**Extracellular metabolites in spent culture broth of Acinetobacter radioresistens 50v1**

Acinetobacter radioresistens 50v1, a spacecraft-surface isolate, was grown in diluted M9 minimal medium with iron and ethanol as the sole carbon source, without detergent. The cell-free culture broth was dried, derivatized and analysed by gas chromatography–time-of-flight mass spectrometry. The profile therefore mixes medium components with compounds the bacteria released or left behind.

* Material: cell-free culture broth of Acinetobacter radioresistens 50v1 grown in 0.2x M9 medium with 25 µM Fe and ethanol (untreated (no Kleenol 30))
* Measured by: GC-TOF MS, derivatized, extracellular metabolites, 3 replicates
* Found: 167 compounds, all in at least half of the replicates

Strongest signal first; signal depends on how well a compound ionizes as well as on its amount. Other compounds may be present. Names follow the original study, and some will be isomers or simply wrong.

* Phosphate
* Stearic acid
* 2-Oxoglutaric acid
* Ethanolamine
* Trehalose
* Palmitic acid
* Fumaric acid
* Thymidine
* Succinic acid
* Sorbitol
* Pelargonic acid
* Elaidic acid
* Pyroglutamic acid
* Tyrosine
* Citric acid
* Pyrophosphate
* 3-Hydroxybutyric acid
* 2-Hydroxybutyric acid
* 4-Hydroxybenzoic acid
* Malic acid
* 2-Oxoadipic acid
* MG 18:1
* Oxalic acid
* Adipic acid
* Arabinose
* Lactic acid
* Isopentadecanoic acid
* Glycine
* Lauric acid
* Ribose
* Glyceric acid
* Oleic acid
* beta-Alanine
* Citramalic acid
* Glycerol 3-phosphate
* Glycerol 2-phosphate
* Mannitol
* Fructose
* 2-Hydroxyvaleric acid
* Glucose
* 2-Hydroxyglutaric acid
* Valine
* 2-Isopropylmalic acid
* 2-Methylglyceric acid
* N-Acetylhexosamine
* Xylulose
* Palmitoleic acid
* Threonine
* Alanine
* Isoleucine
* Pentadecanoic acid
* 4-Hydroxybutyric acid
* Phenylacetic acid
* Salicylaldehyde
* Serine
* Glycolic acid
* Piperidone
* Aspartic acid
* 1,3-Diaminopropane
* Arachidic acid
* Heptadecanoic acid
* Ornithine
* Fructose 6-phosphate
* Glutamic acid
* 3-Phenyllactic acid
* Ala-Ala
* Phenylalanine
* Tagatose
* 5'-Methylthioadenosine
* 3,4-Dihydroxybenzoic acid
* Hydrocinnamic acid
* Glutaric acid
* 3-Hydroxypropionic acid
* 6-Deoxyglucose
* Thymine
* Nicotinic acid
* 3-Hydroxybenzoic acid
* Homoserine
* N-Acetylgalactosamine
* Threitol
* 2-Deoxytetronic acid
* Fucose
* Leucine
* Montanic acid
* Proline
* MG 18:0
* Methionine
* Erythronic acid
* 5-Hydroxymethyl-2-furoic acid
* Lignoceric acid
* Octadecanol
* Nicotinamide
* 4-Hydroxyphenylacetic acid
* 2-Methylglutaric acid
* Uracil
* Myristic acid
* 2,5-Dihydroxypyrazine
* 2-Hydroxyhexanoic acid
* Succinic semialdehyde
* Pipecolic acid
* 4-Aminobutyric acid
* 3-(3-Hydroxyphenyl)propionic acid
* Isoheptadecanoic acid
* CMP
* Capric acid
* 2-Pyrrolidinone
* Hexacosanoic acid
* Lysine
* Pimelic acid
* Threonic acid
* Cytosine
* N-Acetylmannosamine
* 2-Aminobutyric acid
* Urea
* Vanillic acid
* 6-Deoxyglucitol
* MG 16:0
* Glucose 1-phosphate
* Tartaric acid
* Ribose 5-phosphate
* Phytol
* Phosphoethanolamine
* Pseudouridine
* 3-Hydroxymyristic acid
* 3-(4-Hydroxyphenyl)propionic acid
* Trehalose 6-phosphate
* Xylose
* Aconitic acid
* Bisphosphoglyceric acid
* 2,4-Diaminobutyric acid
* 4-Hydroxyphenyllactic acid
* Adenosine
* Citrulline
* Phenylethylamine
* 5-Aminovaleric acid
* Phosphoenolpyruvic acid
* Tyrosol
* Phytanic acid
* 1-Hexadecanol
* 3-Phosphoglyceric acid
* N-Acetylornithine
* TMP
* Gentiobiose
* 3-Hydroxyphenylacetic acid
* Ferulic acid
* Pantothenic acid
* Xanthine
* alpha-Tocopherol
* Glutamine
* Ribulose 5-phosphate
* Guanine
* Xylonolactone
* 3-Hydroxypalmitic acid
* myo-Inositol
* Glucose 6-phosphate
* Sucrose
* 1,6-Anhydro-D-galactose
* AMP
* Quinic acid
* Tryptophan
* Uridine monophosphate
* Phosphoserine
* Phytosphingosine
* Gamma-tocopherol
* Adenine
* Sphingosine
* Chimyl alcohol

Phosphate from the M9 buffer is by far the largest signal. It is followed by stearic acid, 2-oxoglutaric acid, ethanolamine and trehalose, which may be released from the cells.